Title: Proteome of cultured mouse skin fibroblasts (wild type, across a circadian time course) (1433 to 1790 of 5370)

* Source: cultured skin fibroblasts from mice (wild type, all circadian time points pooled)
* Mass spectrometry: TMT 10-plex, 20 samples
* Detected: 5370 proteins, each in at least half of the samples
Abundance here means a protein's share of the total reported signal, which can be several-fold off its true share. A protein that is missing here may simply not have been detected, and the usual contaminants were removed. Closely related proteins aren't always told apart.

symbol	protein	abundance (ppm)
Dnaja1	DnaJ homolog subfamily A member 1	150
Fyco1	FYVE and coiled-coil domain-containing protein 1	150
Ctps2	CTP synthase 2	150
Ggh	Gamma-glutamyl hydrolase	150
Serf2	Small EDRK-rich factor 2	150
Eif4g3	Eukaryotic translation initiation factor 4 gamma 3	150
Emc1	ER membrane protein complex subunit 1	150
Mgst1	Microsomal glutathione S-transferase 1	150
Rpl7a	Large ribosomal subunit protein eL8	150
Ppp5c	Serine/threonine-protein phosphatase 5	150
F3	Tissue factor	150
Hdgfl2	Hepatoma-derived growth factor-related protein 2	150
Phyhd1	Phytanoyl-CoA dioxygenase domain-containing protein 1	150
Snw1	SNW domain-containing protein 1	150
Prpf19	Pre-mRNA-processing factor 19	150
Smc2	Structural maintenance of chromosomes protein 2	150
Galnt2	Polypeptide N-acetylgalactosaminyltransferase 2	150
Camk2g	Calcium/calmodulin-dependent protein kinase type II subunit gamma	150
Impa1	Inositol monophosphatase 1	150
Alyref	THO complex subunit 4	150
Chordc1	Cysteine and histidine-rich domain-containing protein 1	150
Myg1	MYG1 exonuclease	150
Dnajb4	DnaJ homolog subfamily B member 4	150
Sh3bgrl3	SH3 domain-binding glutamic acid-rich-like protein 3	150
Hnrnpr	Heterogeneous nuclear ribonucleoprotein R	150
Iigp1	Interferon-inducible GTPase 1	150
Tma7	Translation machinery-associated protein 7	150
Csnk2a1	Casein kinase II subunit alpha	150
Ptgr2	Prostaglandin reductase 2	150
Septin8	Septin-8	150
Usp47	Ubiquitin carboxyl-terminal hydrolase 47	150
Blvrb	Flavin reductase (NADPH)	150
Cbr3	Carbonyl reductase [NADPH] 3	150
Ewsr1	RNA-binding protein EWS	150
Golga3	Golgin subfamily A member 3	150
Gbp6	Guanylate-binding protein 6	150
Emd	Emerin	150
Gng12	Guanine nucleotide-binding protein G(I)/G(S)/G(O) subunit gamma-12	150
Slc25a20	Mitochondrial carnitine/acylcarnitine carrier protein	150
Loxl1	Lysyl oxidase homolog 1	150
Bax	Apoptosis regulator BAX	150
Gtf2i	General transcription factor II-I	150
Yap1	Transcriptional coactivator YAP1	150
Grb2	Growth factor receptor-bound protein 2	150
Atp5mc1/Atp5mc3/Atp5mc2	ATP synthase F(0) complex subunit C1, mitochondrial	150
Tia1	Cytotoxic granule associated RNA binding protein TIA1	150
Sh3bp1	SH3 domain-binding protein 1	150
Pfdn6	Prefoldin subunit 6	150
Cmtr1	Cap-specific mRNA (nucleoside-2'-O-)-methyltransferase 1	150
Nup214	Nuclear pore complex protein Nup214	150
Ccdc22	Coiled-coil domain-containing protein 22	150
Cbx1	Chromobox protein homolog 1	150
Ppm1g	Protein phosphatase 1G	150
Sra1	Steroid receptor RNA activator 1	150
Bub3	Mitotic checkpoint protein BUB3	150
Aak1	AP2-associated protein kinase 1	150
Rbm12	RNA-binding protein 12	150
Gss	Glutathione synthetase	140
Dnajc1	DnaJ homolog subfamily C member 1	140
Micos13	MICOS complex subunit MIC13	140
Flot1	Flotillin-1	140
Rala	Ras-related protein Ral-A	140
Ifih1	Interferon-induced helicase C domain-containing protein 1	140
Tbc1d8b	TBC1 domain family member 8B	140
Eps15l1	Epidermal growth factor receptor substrate 15-like 1	140
Grhpr	Glyoxylate reductase/hydroxypyruvate reductase	140
Flii	Protein flightless-1 homolog	140
Sdf4	45 kDa calcium-binding protein	140
Rpl22	Large ribosomal subunit protein eL22	140
Srsf11	Protein Srsf11	140
Pabpn1	Polyadenylate-binding protein 2	140
Colgalt1	Procollagen galactosyltransferase 1	140
Capza2	F-actin-capping protein subunit alpha-2	140
Zmpste24	CAAX prenyl protease 1 homolog	140
Csk	Tyrosine-protein kinase CSK	140
Jpt2	Jupiter microtubule associated homolog 2	140
Wls	Protein wntless homolog	140
Phldb2	Pleckstrin homology-like domain family B member 2	140
Abhd14b	Putative protein-lysine deacylase ABHD14B	140
Arfip1	Arfaptin-1	140
Acp2	Lysosomal acid phosphatase	140
Tmed9	Transmembrane emp24 domain-containing protein 9	140
Gpd1l	Glycerol-3-phosphate dehydrogenase 1-like protein	140
Nasp	Nuclear autoantigenic sperm protein	140
Ctla2a	Protein CTLA-2-alpha	140
Ptpn11	Tyrosine-protein phosphatase non-receptor type 11	140
Zbp1	Z-DNA-binding protein 1	140
Dock1	Dedicator of cytokinesis protein 1	140
Ssr4	Translocon-associated protein subunit delta	140
QNG1	Queuosine 5'-phosphate N-glycosylase/hydrolase	140
Lypla1	Acyl-protein thioesterase 1	140
Sms	Spermine synthase	140
Mcm7	DNA replication licensing factor MCM7	140
Snx18	Sorting nexin-18	140
Skic8	Superkiller complex protein 8	140
Uba3	NEDD8-activating enzyme E1 catalytic subunit	140
Ppp1r2	Protein phosphatase inhibitor 2	140
Cyc1	Cytochrome c1, heme protein, mitochondrial	140
Thoc2	THO complex subunit 2	140
Tm9sf2	Transmembrane 9 superfamily member 2	140
Srprb	Signal recognition particle receptor subunit beta	140
Ddx3y	ATP-dependent RNA helicase DDX3Y	140
Inf2	Inverted formin-2	140
Cand2	Cullin-associated NEDD8-dissociated protein 2	140
Naxe	NAD(P)H-hydrate epimerase	140
Nploc4	Nuclear protein localization protein 4 homolog	140
Apaf1	Apoptotic protease-activating factor 1	140
Asl	Argininosuccinate lyase	140
Dnah11	Protein Dnah11	140
Son	Protein SON	140
Parp14	Protein mono-ADP-ribosyltransferase PARP14	140
Hibadh	3-hydroxyisobutyrate dehydrogenase, mitochondrial	140
Plcd1	1-phosphatidylinositol 4,5-bisphosphate phosphodiesterase delta-1	140
Tfam	Transcription factor A, mitochondrial	140
Phf11	PHD finger protein 11	140
Snap23	Synaptosomal-associated protein 23	140
Ap1m1	AP-1 complex subunit mu-1	140
Pofut2	GDP-fucose protein O-fucosyltransferase 2	140
Arhgap10	Rho GTPase-activating protein 10	140
Znf638	Zinc finger protein 638	140
Nmi	N-myc-interactor	140
Ech1	Delta(3,5)-Delta(2,4)-dienoyl-CoA isomerase, mitochondrial	140
Timm44	Mitochondrial import inner membrane translocase subunit TIM44	140
Lipa	Lysosomal acid lipase/cholesteryl ester hydrolase	140
Atp5mg	ATP synthase F(0) complex subunit g, mitochondrial	140
Prkacb	cAMP-dependent protein kinase catalytic subunit beta	140
Pex19	Peroxisomal biogenesis factor 19	140
Mtdh	Protein LYRIC	130
Vasp	Vasodilator-stimulated phosphoprotein	130
Ppp3r1	Calcineurin subunit B type 1	130
Man2b2	Epididymis-specific alpha-mannosidase	130
Tgtp1	T-cell-specific guanine nucleotide triphosphate-binding protein 1	130
Ubxn1	UBX domain-containing protein 1	130
Ddx19a	ATP-dependent RNA helicase DDX19A	130
Igbp1	Immunoglobulin-binding protein 1	130
Zpr1	Zinc finger protein ZPR1	130
Hspb1	Heat shock protein beta-1	130
Abcc4	ATP-binding cassette sub-family C member 4	130
Stam2	Signal transducing adapter molecule 2	130
Prkcd	Protein kinase C delta type	130
Usp7	Ubiquitin carboxyl-terminal hydrolase 7	130
Dctn4	Dynactin subunit 4	130
Chchd3	MICOS complex subunit Mic19	130
Afdn	Afadin	130
Rbm17	Splicing factor 45	130
Rpl27a	Large ribosomal subunit protein uL15	130
Cops3	COP9 signalosome complex subunit 3	130
Hmgn3	High mobility group nucleosome-binding domain-containing protein 3	130
Prmt5	Protein arginine N-methyltransferase 5	130
Aip	AH receptor-interacting protein	130
Pfdn1	Prefoldin subunit 1	130
Plpp3	Phospholipid phosphatase 3	130
Ampd2	AMP deaminase 2	130
Acadsb	Short/branched chain specific acyl-CoA dehydrogenase, mitochondrial	130
Ppme1	Protein phosphatase methylesterase 1	130
Eny2	Transcription and mRNA export factor ENY2	130
Sorbs3	Vinexin	130
Metap2	Methionine aminopeptidase 2	130
Cd55	Complement decay-accelerating factor, GPI-anchored	130
Acp1	Low molecular weight phosphotyrosine protein phosphatase	130
Atp13a1	Endoplasmic reticulum transmembrane helix translocase	130
Bag6	Large proline-rich protein BAG6	130
Scrib	Protein scribble homolog	130
Trip10	Cdc42-interacting protein 4	130
Nnmt	Nicotinamide N-methyltransferase	130
Cyb5r1	NADH-cytochrome b5 reductase 1	130
Stxbp1	Syntaxin-binding protein 1	130
Wdr6	tRNA (34-2'-O)-methyltransferase regulator WDR6	130
Slc1a5	Neutral amino acid transporter B(0)	130
Rabep1	Rab GTPase-binding effector protein 1	130
Ndufs6	NADH dehydrogenase [ubiquinone] iron-sulfur protein 6, mitochondrial	130
Ces2g	Carboxylic ester hydrolase	130
Eif6	Eukaryotic translation initiation factor 6	130
Gsr	Glutathione reductase, mitochondrial	130
Col4a1	Collagen alpha-1(IV) chain	130
Inpp1	Inositol polyphosphate 1-phosphatase	130
Ugt1a6	UDP-glucuronosyltransferase 1A6	130
Mbnl2	Muscleblind-like protein 2	130
Uqcrfs1	Cytochrome b-c1 complex subunit Rieske, mitochondrial	130
Uaca	Uveal autoantigen with coiled-coil domains and ankyrin repeats	130
Map2k4	Dual specificity mitogen-activated protein kinase kinase 4	130
Usp15	Ubiquitin carboxyl-terminal hydrolase 15	130
Chmp1a	Charged multivesicular body protein 1a	130
Isg15	Ubiquitin-like protein ISG15	130
Bag5	BAG family molecular chaperone regulator 5	130
Gbp2	Guanylate-binding protein 2	130
Npr3	Atrial natriuretic peptide receptor 3	130
Srp14	Signal recognition particle 14 kDa protein	130
Fam3c	Protein FAM3C	130
Gm20441	Protein Gm20441	130
Akr7a2	Aflatoxin B1 aldehyde reductase member 2	130
Uqcrh	Cytochrome b-c1 complex subunit 6, mitochondrial	130
Fkbp14	Peptidyl-prolyl cis-trans isomerase FKBP14	130
Asap1	Arf-GAP with SH3 domain, ANK repeat and PH domain-containing protein 1	130
Arl6ip5	PRA1 family protein 3	130
Rpl13	Large ribosomal subunit protein eL13	130
Rad50	DNA repair protein RAD50	130
Anapc5	Anaphase-promoting complex subunit 5	130
B2m	Beta-2-microglobulin	130
Opa1	Dynamin-like GTPase OPA1, mitochondrial	130
Rrm1	Ribonucleoside-diphosphate reductase large subunit	130
Abracl	Costars family protein ABRACL	130
Acad9	Complex I assembly factor ACAD9, mitochondrial	130
Nek9	Serine/threonine-protein kinase Nek9	130
Dpp7	Dipeptidyl peptidase 2	130
Tm9sf3	Transmembrane 9 superfamily member 3	130
Sgpl1	Sphingosine-1-phosphate lyase 1	130
Wbp2	WW domain-binding protein 2	130
Gripap1	GRIP1-associated protein 1	130
Impact	Protein IMPACT	130
Stx12	Syntaxin-12	130
Arl8a	ADP-ribosylation factor-like protein 8A	130
Pafah1b2	Platelet-activating factor acetylhydrolase IB subunit alpha2	130
Nck1	SH2/SH3 adapter protein Nck1	130
Slc25a11	Mitochondrial 2-oxoglutarate/malate carrier protein	130
Tm9sf4	Transmembrane 9 superfamily member 4	130
Atp2b1	Plasma membrane calcium-transporting ATPase 1	130
Psmb6	Proteasome subunit beta type-6	130
Os9	Protein OS-9	130
Nt5c	5'(3')-deoxyribonucleotidase, cytosolic type	130
Pgm2	Phosphopentomutase	130
Raver1	Ribonucleoprotein PTB-binding 1	120
Decr1	2,4-dienoyl-CoA reductase [(3E)-enoyl-CoA-producing], mitochondrial	120
Metap1	Methionine aminopeptidase 1	120
Apmap	Adipocyte plasma membrane-associated protein	120
Mcmbp	Mini-chromosome maintenance complex-binding protein	120
Napg	Gamma-soluble NSF attachment protein	120
Nutf2	Nuclear transport factor 2	120
Chmp3	Charged multivesicular body protein 3	120
Top1	DNA topoisomerase 1	120
Jak1	Tyrosine-protein kinase JAK1	120
Rbm26	RNA-binding protein 26	120
Cgnl1	Cingulin-like protein 1	120
Carm1	Histone-arginine methyltransferase CARM1	120
Cstf2	Cleavage stimulation factor subunit 2	120
Nudcd1	NudC domain-containing protein 1	120
Pdcd11	Protein RRP5 homolog	120
Cdc23	Cell division cycle protein 23 homolog	120
Slc44a2	Choline transporter-like protein 2	120
Shmt1	Serine hydroxymethyltransferase, cytosolic	120
Rps24	Small ribosomal subunit protein eS24	120
Kif13b	Kinesin-like protein	120
Emilin2	EMILIN-2	120
Nup107	Nuclear pore complex protein Nup107	120
Pepd	Xaa-Pro dipeptidase	120
Nek7	Serine/threonine-protein kinase Nek7	120
Pnn	Pinin	120
Lyar	Cell growth-regulating nucleolar protein	120
Rpl6	Large ribosomal subunit protein eL6	120
Sgsh	Heparan N-sulfatase	120
Tpm3-rs7	Protein Tpm3-rs7	120
Reep5	Receptor expression-enhancing protein 5	120
Tmed5	Transmembrane emp24 domain-containing protein 5	120
Enpp3	Ectonucleotide pyrophosphatase/phosphodiesterase family member 3	120
Brk1	Protein BRICK1	120
Arhgef1	Rho guanine nucleotide exchange factor 1	120
Marcksl1	MARCKS-related protein	120
Timp2	Metalloproteinase inhibitor 2	120
Pdxk	Pyridoxal kinase	120
Ppt1	Palmitoyl-protein thioesterase 1	120
Lsm14a	Protein LSM14 homolog A	120
Rbm8a	RNA-binding protein 8A	120
Htatsf1	17S U2 SnRNP complex component HTATSF1	120
Rab8a	Ras-related protein Rab-8A	120
Ndufab1	Acyl carrier protein, mitochondrial	120
Rbms2	RNA-binding motif, single-stranded-interacting protein 2	120
Rexo2	Oligoribonuclease, mitochondrial	120
Sptlc1	Serine palmitoyltransferase 1	120
Matn2	Matrilin-2	120
Cox6c	Cytochrome c oxidase subunit 6C	120
Lztfl1	Leucine zipper transcription factor-like protein 1	120
Cyp1b1	Cytochrome P450 1B1	120
Snrpc	U1 small nuclear ribonucleoprotein C	120
Col24a1	Collagen alpha-1(XXIV) chain	120
Ube2h	Ubiquitin-conjugating enzyme E2 H	120
Fkbp8	Peptidyl-prolyl cis-trans isomerase FKBP8	120
Ubl4a	Ubiquitin-like protein 4A	120
Ap3m1	AP-3 complex subunit mu-1	120
Cd9	CD9 antigen	120
Raph1	Protein Raph1	120
Psmb3	Proteasome subunit beta type-3	120
Usp19	Ubiquitin carboxyl-terminal hydrolase 19	120
Dag1	Dystroglycan 1	120
Hm13	Signal peptide peptidase	120
Ube2z	Ubiquitin-conjugating enzyme E2 Z	120
Acsf2	Medium-chain acyl-CoA ligase ACSF2, mitochondrial	120
Syap1	Synapse-associated protein 1	120
Tp53bp1	TP53-binding protein 1	120
Ccdc93	Coiled-coil domain-containing protein 93	120
Lrrfip1	Leucine-rich repeat flightless-interacting protein 1	120
Golga2	Golgin subfamily A member 2	120
M6pr	Cation-dependent mannose-6-phosphate receptor	120
Gatd3	Glutamine amidotransferase-like class 1 domain-containing protein 3, mitochondrial	120
H1-3	Histone H1.3	120
Adh1	Alcohol dehydrogenase 1	120
Ass1	Argininosuccinate synthase	120
Cpsf1	Cleavage and polyadenylation specificity factor subunit 1	120
Cryz	Quinone oxidoreductase	120
Ca13	Carbonic anhydrase 13	120
Ncapd2	Condensin complex subunit 1	120
Ythdf1	YTH domain-containing family protein 1	120
Ilvbl	2-hydroxyacyl-CoA lyase 2	120
Atp5f1d	ATP synthase F(1) complex subunit delta, mitochondrial	120
Ppif	Peptidyl-prolyl cis-trans isomerase F, mitochondrial	120
Igtp	Immunity-related GTPase family M protein 3	120
Exoc4	Exocyst complex component 4	120
Gpx7	Glutathione peroxidase 7	120
Osmr	Oncostatin-M-specific receptor subunit beta	120
Nradd	Death domain-containing membrane protein NRADD	120
Apip	Methylthioribulose-1-phosphate dehydratase	120
Pttg1ip	Pituitary tumor-transforming gene 1 protein-interacting protein	120
Ppil1	Peptidyl-prolyl cis-trans isomerase-like 1	120
Stau1	Double-stranded RNA-binding protein Staufen homolog 1	120
Rock1	Rho-associated protein kinase 1	120
Thoc1	THO complex subunit 1	120
Pc	Pyruvate carboxylase, mitochondrial	120
Actr10	Actin-related protein 10	120
Anapc1	Anaphase-promoting complex subunit 1	110
Elp2	Elongator complex protein 2	110
Ifi35	Interferon-induced 35 kDa protein homolog	110
Smu1	WD40 repeat-containing protein SMU1	110
Washc1	WASH complex subunit 1	110
Xrcc5	X-ray repair cross-complementing protein 5	110
Arhgap17	Rho GTPase-activating protein 17	110
H3c2	Histone H3.2	110
Rab3gap2	Rab3 GTPase-activating protein non-catalytic subunit	110
Gsk3b	Glycogen synthase kinase-3 beta	110
Galk2	N-acetylgalactosamine kinase	110
Rrp1	Ribosomal RNA processing protein 1 homolog A	110
Afg3l2	Mitochondrial inner membrane m-AAA protease component AFG3L2	110
Rdh11	Retinol dehydrogenase 11	110
Atp6v1h	V-type proton ATPase subunit H	110
Fam98a	Protein FAM98A	110
Ctsf	Cathepsin F	110
Dazap1	DAZ-associated protein 1	110
Skic3	Superkiller complex protein 3	110
Hspb8	Heat shock protein beta-8	110
Tmem109	Voltage-gated monoatomic cation channel TMEM109	110
Thyn1	Thymocyte nuclear protein 1	110
Dpm1	Dolichol-phosphate mannosyltransferase subunit 1	110
G3bp2	Ras GTPase-activating protein-binding protein 2	110
Tmco1	Calcium load-activated calcium channel	110
Rasa1	Protein Rasa1	110
Mat2b	Methionine adenosyltransferase 2 subunit beta	110
Arf6	ADP-ribosylation factor 6	110
Snrpb/Snrpn	Small nuclear ribonucleoprotein-associated protein B	110
Eif3k	Eukaryotic translation initiation factor 3 subunit K	110
Vta1	Vacuolar protein sorting-associated protein VTA1 homolog	110
Cherp	Calcium homeostasis endoplasmic reticulum protein	110
Itgb3	Integrin beta-3	110
Sec11a	Signal peptidase complex catalytic subunit SEC11A	110
Capn6	Calpain-6	110
Armc10	Armadillo repeat-containing protein 10	110
Cpt2	Carnitine O-palmitoyltransferase 2, mitochondrial	110
Tmx3	Protein disulfide-isomerase TMX3	110
Rpl13a	Large ribosomal subunit protein uL13	110
Vrk1	Serine/threonine-protein kinase VRK1	110
Snx4	Sorting nexin-4	110